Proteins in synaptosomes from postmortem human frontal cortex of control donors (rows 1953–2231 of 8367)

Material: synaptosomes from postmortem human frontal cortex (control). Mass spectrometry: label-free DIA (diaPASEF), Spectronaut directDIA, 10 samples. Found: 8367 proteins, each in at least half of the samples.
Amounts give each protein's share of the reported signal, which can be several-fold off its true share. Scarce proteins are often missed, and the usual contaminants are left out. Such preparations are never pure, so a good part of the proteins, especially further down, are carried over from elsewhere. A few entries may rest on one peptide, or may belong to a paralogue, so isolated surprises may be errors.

Gene,Protein name,Amount (ppm),Seen in,Known location
NLGN2,Neuroligin-2,52,10/10,cell membrane and postsynaptic cell membrane
RETREG3,Reticulophagy regulator 3,52,10/10,endoplasmic reticulum
SDCBP,Syntenin-1,52,10/10,cell junction and focal adhesion
PPP1R12A,Protein phosphatase 1 regulatory subunit 12A,52,10/10,cytoplasm and cytoskeleton
COQ10B,"Coenzyme Q-binding protein COQ10 homolog B, mitochondrial",52,10/10,mitochondrion
CCDC22,Coiled-coil domain-containing protein 22,52,10/10,endosome and cytoplasm
CHL1,Neural cell adhesion molecule L1-like protein,52,10/10,cell membrane and secreted
MT-ND5,NADH-ubiquinone oxidoreductase chain 5,52,10/10,mitochondrion
CHMP2B,Charged multivesicular body protein 2b,52,10/10,cytoplasm and cytosol
WDR17,WD repeat-containing protein 17,52,10/10,
PTK2,Focal adhesion kinase 1,52,10/10,cell junction and focal adhesion
FSD1,Fibronectin type III and SPRY domain-containing protein 1,52,10/10,cytoplasm and cytoskeleton
SLC2A13,Proton myo-inositol cotransporter,52,10/10,cell membrane
TMEM38A,Trimeric intracellular cation channel type A,52,10/10,sarcoplasmic reticulum membrane and nucleus
SSR1,Translocon-associated protein subunit alpha,52,10/10,endoplasmic reticulum
DEF6,Differentially expressed in FDCP 6 homolog,52,10/10,cytoplasm and cell membrane
NOS1,Nitric oxide synthase 1,52,10/10,cell membrane and sarcolemma
SMAP1,Stromal membrane-associated protein 1,52,10/10,cell membrane
FAM171B,Protein FAM171B,52,10/10,cytoplasmic granule and membrane
GPD1,"Glycerol-3-phosphate dehydrogenase [NAD(+)], cytoplasmic",52,10/10,cytoplasm
SEC14L1,SEC14-like protein 1,52,10/10,cytoplasm and Golgi
NRN1,Neuritin,52,10/10,cell membrane and synapse
DLGAP3,Disks large-associated protein 3,52,10/10,cell membrane and postsynaptic density
DNAJA4,DnaJ homolog subfamily A member 4,52,10/10,membrane
CELF2,CUGBP Elav-like family member 2,51,10/10,nucleus and cytoplasm
UFD1,Ubiquitin recognition factor in ER-associated degradation protein 1,51,10/10,nucleus and cytoplasm
VAC14,Protein VAC14 homolog,51,10/10,endosome membrane and microsome membrane
BCR,Breakpoint cluster region protein,51,10/10,postsynaptic density and cell projection
EIF2S3,Eukaryotic translation initiation factor 2 subunit 3,51,10/10,cytoplasm and cytosol
NUDT9,"ADP-ribose pyrophosphatase, mitochondrial",51,10/10,mitochondrion
DNPEP,Aspartyl aminopeptidase,51,10/10,cytoplasm
CPNE4,Copine-4,51,10/10,
NOVA1,RNA-binding protein Nova-1,51,10/10,nucleus
PIP5K1A,Phosphatidylinositol 4-phosphate 5-kinase type-1 alpha,51,10/10,cell membrane and cytoplasm
EPHA5,Ephrin type-A receptor 5,51,10/10,cell membrane and cell projection
HTRA2,"Serine protease HTRA2, mitochondrial",51,10/10,mitochondrion and endoplasmic reticulum
EEF1D,Elongation factor 1-delta,51,10/10,nucleus
TMED9,Transmembrane emp24 domain-containing protein 9,51,10/10,endoplasmic reticulum and Golgi
RSU1,Ras suppressor protein 1,51,10/10,
AGFG1,Arf-GAP domain and FG repeat-containing protein 1,51,10/10,nucleus and cytoplasmic vesicle
ACAN,Aggrecan core protein,51,10/10,secreted and extracellular space
APPL1,DCC-interacting protein 13-alpha,51,10/10,early endosome membrane and nucleus
PSMF1,Proteasome inhibitor PI31 subunit,51,10/10,cytoplasm and endoplasmic reticulum
CMC2,COX assembly mitochondrial protein 2 homolog,51,10/10,mitochondrion
NYAP1,Neuronal tyrosine-phosphorylated phosphoinositide-3-kinase adapter 1,51,10/10,
SRGAP3,SLIT-ROBO Rho GTPase-activating protein 3,51,10/10,
CHMP5,Charged multivesicular body protein 5,51,10/10,cytoplasm and cytosol
SEC24C,Protein transport protein Sec24C,51,10/10,cytoplasmic vesicle and copii-coated vesicle membrane
GATD1,Glutamine amidotransferase-like class 1 domain-containing protein 1,51,10/10,secreted and early endosome
CCDC43,Coiled-coil domain-containing protein 43,51,10/10,
EMC1,ER membrane protein complex subunit 1,51,10/10,endoplasmic reticulum
GNG4,Guanine nucleotide-binding protein G(I)/G(S)/G(O) subunit gamma-4,51,10/10,cell membrane
OXSR1,Serine/threonine-protein kinase OSR1,51,10/10,cytoplasm
ATP6V1F,V-type proton ATPase subunit F,51,10/10,cytoplasmic vesicle and secretory vesicle
PRPSAP2,Phosphoribosyl pyrophosphate synthase-associated protein 2,51,10/10,
TMA7,Translation machinery-associated protein 7,51,10/10,
ERLIN1,Erlin-1,51,10/10,endoplasmic reticulum
LIMS1,LIM and senescent cell antigen-like-containing domain protein 1,51,10/10,cell junction and focal adhesion
PSPC1,Paraspeckle component 1,51,10/10,nucleus and nucleolus
IARS1,"Isoleucine--tRNA ligase, cytoplasmic",51,10/10,cytoplasm and cytosol
RELCH,RAB11-binding protein RELCH,51,10/10,recycling endosome and Golgi
MRPS18B,Small ribosomal subunit protein mS40,50,10/10,mitochondrion
EIF4G1,Eukaryotic translation initiation factor 4 gamma 1,50,10/10,cytoplasm and nucleus
FLNA,Filamin-A,50,10/10,cytoplasm and cell cortex
TFG,Protein TFG,50,10/10,endoplasmic reticulum
CHMP2A,Charged multivesicular body protein 2a,50,10/10,late endosome membrane and nucleus
SHC3,SHC-transforming protein 3,50,10/10,
KIF1A,Kinesin-like protein KIF1A,50,10/10,cytoplasm and cytoskeleton
FXR2,RNA-binding protein FXR2,50,10/10,cytoplasm and cytoplasmic ribonucleoprotein granule
MYDGF,Myeloid-derived growth factor,50,10/10,secreted and endoplasmic reticulum
RDH14,Retinol dehydrogenase 14,50,10/10,
DSP,Desmoplakin,50,10/10,cell junction and desmosome
MRPS7,Small ribosomal subunit protein uS7m,50,10/10,mitochondrion
GRM5,Metabotropic glutamate receptor 5,50,10/10,cell membrane
PTPRN2,Receptor-type tyrosine-protein phosphatase N2,50,10/10,cytoplasmic vesicle and secretory vesicle membrane
CUL2,Cullin-2,50,10/10,nucleus
ABHD11,sn-1-specific diacylglycerol lipase ABHD11,50,10/10,mitochondrion
LAMTOR3,Ragulator complex protein LAMTOR3,50,10/10,late endosome membrane
ARPIN,Arpin,50,10/10,cell projection and lamellipodium
SLC27A4,Long-chain fatty acid transport protein 4,50,10/10,endoplasmic reticulum
TST,Thiosulfate sulfurtransferase,50,10/10,mitochondrion
AJM1,Apical junction component 1 homolog,50,10/10,apical cell membrane and cell projection
GUCY1A2,Guanylate cyclase soluble subunit alpha-2,50,10/10,cytoplasm
OLFM3,Noelin-3,50,10/10,secreted and synapse
CSNK2B,Casein kinase II subunit beta,50,10/10,nucleus
GRM2,Metabotropic glutamate receptor 2,50,10/10,cell membrane and synapse
CEP250,Centrosome-associated protein CEP250,50,10/10,cytoplasm and perinuclear region
PGM2,Phosphopentomutase,50,10/10,cytoplasm and cytosol
TTBK1,Tau-tubulin kinase 1,50,10/10,cytoplasm
PAK6,Serine/threonine-protein kinase PAK 6,50,10/10,cytoplasm and nucleus
TARS1,"Threonine--tRNA ligase 1, cytoplasmic",50,10/10,cytoplasm
PAK2,Serine/threonine-protein kinase PAK 2,50,10/10,cytoplasm and nucleus
ASMTL,Probable bifunctional dTTP/UTP pyrophosphatase/methyltransferase protein,49,10/10,
CRBN,Protein cereblon,49,10/10,cytoplasm and nucleus
PRKDC,DNA-dependent protein kinase catalytic subunit,49,10/10,nucleus and nucleolus
SCN2B,Sodium channel regulatory subunit beta-2,49,10/10,cell membrane and cell projection
OPA3,Optic atrophy 3 protein,49,10/10,mitochondrion
CNBP,CCHC-type zinc finger nucleic acid binding protein,49,10/10,nucleus and cytoplasm
ABCB7,"Iron-sulfur clusters transporter ABCB7, mitochondrial",49,10/10,mitochondrion
MTSS2,Protein MTSS 2,49,10/10,cytoplasm and cell projection
UBE2O,(E3-independent) E2 ubiquitin-conjugating enzyme,49,10/10,cytoplasm and nucleus
UGGT1,UDP-glucose:glycoprotein glucosyltransferase 1,49,10/10,endoplasmic reticulum
PEX11B,Peroxisomal membrane protein 11B,49,10/10,peroxisome
SNX6,Sorting nexin-6,49,10/10,early endosome and early endosome membrane
TMEM205,Transmembrane protein 205,49,10/10,membrane
XPO7,Exportin-7,49,10/10,cytoplasm and nucleus
MRPL44,Large ribosomal subunit protein mL44,49,10/10,mitochondrion
KPNA4,Importin subunit alpha-3,49,10/10,cytoplasm and nucleus
OGT,UDP-N-acetylglucosamine--peptide N-acetylglucosaminyltransferase 110 kDa subunit,49,10/10,nucleus and cytoplasm
RER1,Protein RER1,49,10/10,Golgi
PITPNA,Phosphatidylinositol transfer protein alpha isoform,49,10/10,cytoplasm and nucleus
FRRS1L,DOMON domain-containing protein FRRS1L,49,10/10,cell membrane and synapse
PSMD2,26S proteasome non-ATPase regulatory subunit 2,49,10/10,
RABGAP1L,Rab GTPase-activating protein 1-like,49,10/10,cytoplasmic vesicle and early endosome
PREPL,Prolyl endopeptidase-like,49,10/10,cytoplasm and cytosol
MRPS31,Small ribosomal subunit protein mS31,49,10/10,mitochondrion
ADAP1,Arf-GAP with dual PH domain-containing protein 1,49,10/10,nucleus and cytoplasm
SYBU,Syntabulin,49,10/10,cytoplasm and cytoskeleton
AVL9,Late secretory pathway protein AVL9 homolog,48,10/10,recycling endosome and membrane
PRMT5,Protein arginine N-methyltransferase 5,48,10/10,cytoplasm and nucleus
PSMD9,26S proteasome non-ATPase regulatory subunit 9,48,10/10,
ADSS2,Adenylosuccinate synthetase isozyme 2,48,10/10,cytoplasm and mitochondrion
BCAP29,B-cell receptor-associated protein 29,48,10/10,endoplasmic reticulum
STAT1,Signal transducer and activator of transcription 1-alpha/beta,48,10/10,cytoplasm and nucleus
IGHG3,Immunoglobulin heavy constant gamma 3,48,10/10,secreted and cell membrane
SLC22A7,Solute carrier family 22 member 7,48,8/10,basolateral cell membrane and apical cell membrane
NCS1,Neuronal calcium sensor 1,48,10/10,Golgi and postsynaptic density
MAST1,Microtubule-associated serine/threonine-protein kinase 1,48,10/10,cell membrane and cytoplasm
FTL,Ferritin light chain,48,10/10,cytoplasmic vesicle and autophagosome
EXOC8,Exocyst complex component 8,48,10/10,cytoplasm and perinuclear region
MTRES1,Mitochondrial transcription rescue factor 1,48,10/10,mitochondrion
RAB3GAP2,Rab3 GTPase-activating protein non-catalytic subunit,48,10/10,cytoplasm and endoplasmic reticulum
MROH2B,Maestro heat-like repeat-containing protein family member 2B,48,10/10,cytoplasm and cytoplasmic vesicle
BCAS3,BCAS3 microtubule associated cell migration factor,48,10/10,nucleus and cytoplasm
GUK1,Guanylate kinase,48,10/10,photoreceptor inner segment and cytoplasm
PSD,PH and SEC7 domain-containing protein 1,48,10/10,cell membrane and cell projection
TSC22D4,TSC22 domain family protein 4,48,10/10,nucleus and cytoplasm
MPC2,Mitochondrial pyruvate carrier 2,48,10/10,mitochondrion
GOLGA3,Golgin subfamily A member 3,48,10/10,cytoplasm and Golgi
SLC7A11,Cystine/glutamate transporter,48,10/10,cell membrane and cell projection
SPNS1,Protein spinster homolog 1,48,10/10,lysosome and mitochondrion
NAMPT,Nicotinamide phosphoribosyltransferase,48,10/10,nucleus and cytoplasm
TNPO1,Transportin-1,47,10/10,cytoplasm and nucleus
MOBP,Myelin-associated oligodendrocyte basic protein,47,10/10,cytoplasm and perinuclear region
GRIN2B,"Glutamate receptor ionotropic, NMDA 2B",47,10/10,cell membrane and postsynaptic cell membrane
PTPN9,Tyrosine-protein phosphatase non-receptor type 9,47,10/10,cytoplasm
HSD17B12,Very-long-chain 3-oxoacyl-CoA reductase,47,10/10,endoplasmic reticulum
SLC8A1,Sodium/calcium exchanger 1,47,10/10,cell membrane
DNPH1,5-hydroxymethyl-dUMP N-hydrolase,47,10/10,cytoplasm and nucleus
PYCR3,Pyrroline-5-carboxylate reductase 3,47,10/10,cytoplasm
FGA,Fibrinogen alpha chain,47,10/10,secreted
CPT1C,Palmitoyl thioesterase CPT1C,47,10/10,cell projection and dendrite
STXBP3,Syntaxin-binding protein 3,47,10/10,cytoplasm and cytosol
LARS2,"Leucine--tRNA ligase, mitochondrial",47,10/10,mitochondrion
CSNK1D,Casein kinase I isoform delta,47,10/10,cytoplasm and nucleus
TMX1,Thioredoxin-related transmembrane protein 1,47,10/10,endoplasmic reticulum and mitochondrion
YKT6,Synaptobrevin homolog YKT6,47,10/10,cytoplasm and cytosol
THEM6,Protein THEM6,47,10/10,secreted
MTCL2,Microtubule cross-linking factor 2,47,10/10,cytoplasm and cytoskeleton
GRIP1,Glutamate receptor-interacting protein 1,47,10/10,cytoplasmic vesicle and perikaryon
CYBRD1,Plasma membrane ascorbate-dependent reductase CYBRD1,47,10/10,cell membrane and apical cell membrane
MATR3,Matrin-3,47,10/10,nucleus
PPP3CC,Serine/threonine-protein phosphatase 2B catalytic subunit gamma isoform,47,10/10,mitochondrion
FBXO41,F-box only protein 41,47,10/10,
RTCA,RNA 3'-terminal phosphate cyclase,47,10/10,nucleus and nucleoplasm
PDE12,"2',5'-phosphodiesterase 12",46,10/10,mitochondrion
GNA14,Guanine nucleotide-binding protein subunit alpha-14,46,10/10,
HABP4,Intracellular hyaluronan-binding protein 4,46,10/10,nucleus and cytoplasm
CAB39L,Calcium-binding protein 39-like,46,10/10,
HLA-A,"HLA class I histocompatibility antigen, A alpha chain",46,10/10,cell membrane and endoplasmic reticulum
FBXL16,F-box/LRR-repeat protein 16,46,10/10,
MESD,LRP chaperone MESD,46,10/10,endoplasmic reticulum
SCFD2,Sec1 family domain-containing protein 2,46,10/10,
PRKAA1,5'-AMP-activated protein kinase catalytic subunit alpha-1,46,10/10,cytoplasm and nucleus
ACBD5,Acyl-CoA-binding domain-containing protein 5,46,10/10,peroxisome
RAP1A,Ras-related protein Rap-1A,46,10/10,cell membrane and cytoplasm
COPG1,Coatomer subunit gamma-1,46,10/10,cytoplasm and Golgi
MARK3,MAP/microtubule affinity-regulating kinase 3,46,10/10,cell membrane and cell projection
PPM1J,Protein phosphatase 1J,46,10/10,
LSM12,Protein LSM12,46,10/10,cytoplasm
DOCK4,Dedicator of cytokinesis protein 4,46,10/10,cell membrane and cell projection
ITPKB,Inositol-trisphosphate 3-kinase B,46,10/10,cytoplasm and cytoskeleton
TMEM177,Transmembrane protein 177,46,10/10,mitochondrion
EFR3B,Protein EFR3 homolog B,46,10/10,cell membrane and cytoplasm
FAF2,FAS-associated factor 2,46,10/10,cytoplasm and lipid droplet
GRIN1,"Glutamate receptor ionotropic, NMDA 1",46,10/10,cell membrane and postsynaptic cell membrane
RNF40,E3 ubiquitin-protein ligase BRE1B,46,10/10,nucleus
DMAC2L,"ATP synthase subunit s, mitochondrial",46,10/10,mitochondrion
CLIC4,Chloride intracellular channel protein 4,46,10/10,cytoplasm and cytoskeleton
HMGB2,High mobility group protein B2,46,10/10,nucleus and chromosome
ARMCX3,Armadillo repeat-containing X-linked protein 3,46,10/10,mitochondrion and cytoplasm
CCDC120,Coiled-coil domain-containing protein 120,46,10/10,cytoplasm and cytoskeleton
HSPA13,Heat shock 70 kDa protein 13,46,10/10,microsome and endoplasmic reticulum
EXOC7,Exocyst complex component 7,46,10/10,cytoplasm and cytosol
MRPS16,Small ribosomal subunit protein bS16m,46,10/10,mitochondrion
ZYX,Zyxin,46,10/10,cytoplasm and cytoskeleton
ILVBL,2-hydroxyacyl-CoA lyase 2,46,10/10,endoplasmic reticulum
TRAPPC1,Trafficking protein particle complex subunit 1,45,10/10,Golgi and endoplasmic reticulum
SNX2,Sorting nexin-2,45,10/10,early endosome membrane and cell projection
CBS,Cystathionine beta-synthase,45,10/10,cytoplasm and nucleus
A2M,Alpha-2-macroglobulin,45,10/10,secreted
PRKACA,cAMP-dependent protein kinase catalytic subunit alpha,45,10/10,cytoplasm and cell membrane
ITGB8,Integrin beta-8,45,10/10,cell membrane
SQSTM1,Sequestosome-1,45,10/10,cytoplasmic vesicle and autophagosome
CLSTN1,Calsyntenin-1,45,10/10,postsynaptic cell membrane and endoplasmic reticulum
PPME1,Protein phosphatase methylesterase 1,45,10/10,
RRAGA,Ras-related GTP-binding protein A,45,10/10,cytoplasm and nucleus
EVI5L,EVI5-like protein,45,10/10,
PRPF19,Pre-mRNA-processing factor 19,45,10/10,nucleus and nucleoplasm
CLIP3,CAP-Gly domain-containing linker protein 3,45,10/10,cell membrane and cytoplasm
EPHA7,Ephrin type-A receptor 7,45,10/10,cell membrane
MAN1C1,"Mannosyl-oligosaccharide 1,2-alpha-mannosidase IC",45,10/10,Golgi
GUCY1B1,Guanylate cyclase soluble subunit beta-1,45,10/10,cytoplasm
PDXDC1,Pyridoxal-dependent decarboxylase domain-containing protein 1,45,10/10,
COPS5,COP9 signalosome complex subunit 5,45,10/10,cytoplasm and cytosol
PFDN1,Prefoldin subunit 1,45,10/10,
PKLR,Pyruvate kinase PKLR,45,10/10,
CUL5,Cullin-5,45,10/10,nucleus
COPS2,COP9 signalosome complex subunit 2,45,10/10,cytoplasm and nucleus
CDC42BPA,Serine/threonine-protein kinase MRCK alpha,45,10/10,cytoplasm and cell projection
GRIPAP1,GRIP1-associated protein 1,45,10/10,early endosome membrane and recycling endosome membrane
MRPL54,Large ribosomal subunit protein mL54,45,10/10,mitochondrion
BPHL,Serine hydrolase BPHL,45,10/10,mitochondrion
MVD,Diphosphomevalonate decarboxylase,45,10/10,cytoplasm
RIMBP2,RIMS-binding protein 2,45,10/10,cell membrane and synapse
SORD,Sorbitol dehydrogenase,45,10/10,mitochondrion and cell projection
MRPS34,Small ribosomal subunit protein mS34,45,10/10,mitochondrion
SSB,Lupus La protein,45,10/10,nucleus
MARK2,Serine/threonine-protein kinase MARK2,45,10/10,cell membrane and cytoplasm
CCDC92,Coiled-coil domain-containing protein 92,45,10/10,cytoplasm and cytoskeleton
PEPD,Xaa-Pro dipeptidase,45,10/10,
SMS,Spermine synthase,45,10/10,
FAM98B,Protein FAM98B,44,10/10,nucleus and cytoplasm
NCLN,BOS complex subunit NCLN,44,10/10,endoplasmic reticulum
EXOC6B,Exocyst complex component 6B,44,10/10,
TOM1,Target of Myb1 membrane trafficking protein,44,10/10,cytoplasm and endosome membrane
UBA6,Ubiquitin-like modifier-activating enzyme 6,44,10/10,
KPNA6,Importin subunit alpha-7,44,10/10,
D2HGDH,"D-2-hydroxyglutarate dehydrogenase, mitochondrial",44,10/10,mitochondrion
HSD17B8,(3R)-3-hydroxyacyl-CoA dehydrogenase,44,10/10,mitochondrion
VAMP3,Vesicle-associated membrane protein 3,44,10/10,early endosome membrane and recycling endosome membrane
SRSF11,Serine/arginine-rich splicing factor 11,44,10/10,nucleus
FAM210A,Protein FAM210A,44,10/10,membrane and mitochondrion
SEC13,Protein SEC13 homolog,44,10/10,cytoplasmic vesicle and copii-coated vesicle membrane
CDIP1,Cell death-inducing p53-target protein 1,44,10/10,late endosome membrane and lysosome
TAGLN,Transgelin,44,10/10,cytoplasm
AGPAT5,1-acyl-sn-glycerol-3-phosphate acyltransferase epsilon,44,10/10,endoplasmic reticulum and nucleus
RNASE1,Ribonuclease pancreatic,44,10/10,secreted
ARHGAP23,Rho GTPase-activating protein 23,44,10/10,
APOH,Beta-2-glycoprotein 1,44,10/10,secreted
CD44,CD44 antigen,44,10/10,cell membrane and cell projection
PDCD10,Programmed cell death protein 10,44,10/10,cytoplasm and Golgi
DST,Dystonin,44,10/10,cytoplasm and cytoskeleton
RHBDD2,Rhomboid domain-containing protein 2,44,10/10,Golgi
GNPDA2,Glucosamine-6-phosphate deaminase 2,44,10/10,cytoplasm
AKAP5,A-kinase anchor protein 5,44,10/10,postsynaptic recycling endosome membrane and cell projection
RPL21,Large ribosomal subunit protein eL21,44,10/10,cytoplasm and cytosol
DMD,Dystrophin,44,10/10,cell membrane and sarcolemma
PSMC3,26S proteasome regulatory subunit 6A,44,10/10,cytoplasm and nucleus
ABCD3,ATP-binding cassette sub-family D member 3,44,10/10,peroxisome
TOMM7,Mitochondrial import receptor subunit TOM7 homolog,43,10/10,mitochondrion
KCMF1,E3 ubiquitin-protein ligase KCMF1,43,10/10,cytoplasm and late endosome
CARHSP1,Calcium-regulated heat-stable protein 1,43,10/10,cytoplasm and p-body
KCTD8,BTB/POZ domain-containing protein KCTD8,43,10/10,presynaptic cell membrane and postsynaptic cell membrane
ARFGAP2,ADP-ribosylation factor GTPase-activating protein 2,43,10/10,cytoplasm and Golgi
UFC1,Ubiquitin-fold modifier-conjugating enzyme 1,43,10/10,
HIP1R,Huntingtin-interacting protein 1-related protein,43,10/10,cytoplasm and perinuclear region
TXNDC17,Thioredoxin domain-containing protein 17,43,10/10,cytoplasm
PPM1A,Protein phosphatase 1A,43,10/10,nucleus and cytoplasm
TIAL1,Nucleolysin TIAR,43,10/10,nucleus and cytoplasm
PCYOX1L,Prenylcysteine oxidase 1-like,43,10/10,secreted
EMC8,ER membrane protein complex subunit 8,43,10/10,endoplasmic reticulum
SUMO3,Small ubiquitin-related modifier 3,43,10/10,cytoplasm and nucleus
PACSIN3,Protein kinase C and casein kinase substrate in neurons protein 3,43,10/10,cytoplasm and cell membrane
ARFGEF2,Brefeldin A-inhibited guanine nucleotide-exchange protein 2,43,10/10,cytoplasm and membrane
RABGAP1,Rab GTPase-activating protein 1,43,10/10,cytoplasm and cytosol
UQCC1,Ubiquinol-cytochrome c reductase complex assembly factor 1,43,10/10,mitochondrion and cytoplasmic vesicle
ACOT8,Acyl-coenzyme A thioesterase 8,43,10/10,peroxisome
PLCG1,"1-phosphatidylinositol 4,5-bisphosphate phosphodiesterase gamma-1",43,10/10,cell projection and lamellipodium